Title: Equus caballus NT5DC3, 5-nucleotidase domain containing 3 [ENSECAP00000016086]

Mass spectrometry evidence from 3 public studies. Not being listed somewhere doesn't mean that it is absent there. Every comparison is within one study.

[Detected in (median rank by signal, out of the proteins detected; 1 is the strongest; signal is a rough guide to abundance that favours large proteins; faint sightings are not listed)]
right atrium | rank 840 of 3900 (2 studies, 720 to 960)
left atrium | rank 850 of 3100 (3 studies, 730 to 1500)
right ventricle | rank 1200 of 4600 (1 study)
left ventricle | rank 1300 of 3600 (2 studies, 850 to 1800)